Title: Venom proteome of the monocled cobra Naja kaouthia from central Thailand

Venom was collected from monocled cobras (Naja kaouthia) of a central Thai population, digested with trypsin and analysed by label-free data-independent LC-MS/MS. Proteins were identified against reference sequences from related cobras, so many toxins carry names of homologues from other Naja species. Cobra venoms are built mainly from three-finger toxins (neurotoxins that block nicotinic receptors, and membrane-damaging cytotoxins) and phospholipases A2.

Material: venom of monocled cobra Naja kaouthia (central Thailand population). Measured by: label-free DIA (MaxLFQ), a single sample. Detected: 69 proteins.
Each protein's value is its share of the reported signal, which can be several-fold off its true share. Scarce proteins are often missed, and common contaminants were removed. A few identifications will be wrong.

Gene or accession,Protein name,Share (%)
Q6T179,Acidic phospholipase A2 4,40
E2IU01,Three-finger toxin,31
P01391,Alpha-cobratoxin,10
P00596,Acidic phospholipase A2 CM-II,4
P07525,Cytotoxin 5,3.7
P0DSN0,Nakoroxin,2
P34074,Long neurotoxin 1,1.7
P82935,Tryptophan-containing weak neurotoxin,1.5
P01390,Long neurotoxin 1,1.4
P14613,Short neurotoxin 1,1.2
Q91132,Cobra venom factor,0.57
A4FS04,Acidic phospholipase A2 natratoxin,0.43
D3TTC2,Zinc metalloproteinase-disintegrin-like atragin,0.36
P82463,Muscarinic toxin-like protein 2,0.31
P00599,Basic phospholipase A2 1,0.22
P14541,Cytotoxin homolog,0.16
P0DQQ3,Muscarinic toxin-like protein Tx-NM3-2,0.15
P01427,Short neurotoxin 1,0.14
O57326,Alpha-neurotoxin NTX-3,0.12
Q9I900,Acidic phospholipase A2 D,0.11
P82942,Hemorrhagic metalloproteinase-disintegrin-like kaouthiagin,0.1
Q9PSN6,Neurotoxin 3,0.092
Q7T1K6,Cysteine-rich venom protein natrin-1,0.074
P82464,Muscarinic toxin-like protein 3,0.063
A0A8C6VRB0,Ig-like domain-containing protein,0.058
A0A8C6Y1Y9,Complement C3,0.055
A0A8C6X9A7,Endonuclease domain-containing 1 protein,0.05
Q9PVK7,Zinc metalloproteinase-disintegrin-like cobrin,0.042
CTX13,Cytotoxin 13,0.04
A0A8C7E3S7,ShKT domain-containing protein,0.03
P49122,Cytotoxin 7,0.023
PLAT,Plasminogen activator,0.022
D5LMJ3,Zinc metalloproteinase-disintegrin-like atrase-A,0.017
IGFBP3,Insulin-like growth factor-binding protein 3,0.016
A0A8C6XIQ9,Uncharacterized protein,0.015
E3P6P4,Cystatin,0.014
P01452,Cytotoxin 4,0.012
A0A8C6X8U0,Albumin domain-containing protein,0.012
A0A2I4HXH5,Snake venom 5'-nucleotidase,0.011
P84808,Cysteine-rich venom protein kaouthin-2,0.011
A0A8C6V9N4,L-amino-acid oxidase,0.01
TNFRSF11B,TNF receptor superfamily member 11b,0.0093
A0A8C6XC41,Polymeric immunoglobulin receptor,0.0089
LTF,Lactotransferrin,0.0067
A0A8C6V7L7,Ectonucleotide pyrophosphatase/phosphodiesterase 3,0.0063
C0HM08,Alpha-elapitoxin-Nn2a,0.0055
P61898,Venom nerve growth factor,0.0047
A0A8C6YFU2,C-type lectin domain-containing protein,0.0043
P84807,Cysteine-rich venom protein 25-A,0.0043
P01440,Cytotoxin 2,0.0037
A0A8C7E0P1,phospholipase A2,0.0034
Q10749,Snake venom metalloproteinase-disintegrin-like mocarhagin,0.0034
A0A8C6XIZ9,Uncharacterized protein,0.0025
P60045,Acidic phospholipase A2 3,0.0021
A0A8C6XXH3,Uncharacterized protein,0.002
A0A8C6XSE9,Cystatin fetuin-A-type domain-containing protein,0.002
A0A8C6X6P1,Dipeptidyl peptidase 4,0.002
A0A8C6VC33,B30.2/SPRY domain-containing protein,0.0017
VEGFC,Vascular endothelial growth factor C,0.0015
A0A8C6Y6V0,Acetylcholinesterase,0.0014
P00600,Acidic phospholipase A2 DE-II,0.0014
P60043,Basic phospholipase A2 1,0.0013
A0A8C6XLI6,Uncharacterized protein,0.0013
Q98962,Cytotoxin 3d,0.0013
A0A8C6XFV7,Ribonuclease T2,0.0011
A0A8C6VAB1,Actin gamma 1,0.00068
P25679,Weak toxin CM-9a,0.00058
P29179,Weak neurotoxin 5,0.00056
A0A8C6Y6B8,Peptidase S1 domain-containing protein,0.0005

Alpha-cobratoxin and several long and short neurotoxins rank high, which fits the strongly neurotoxic venom of this non-spitting cobra, while cytotoxins are comparatively minor. Cobra venom factor, a complement C3 homologue specific to cobras, is detected only as a minor component. Low-level immunoglobulin and complement proteins probably reflect plasma components carried into the secreted venom.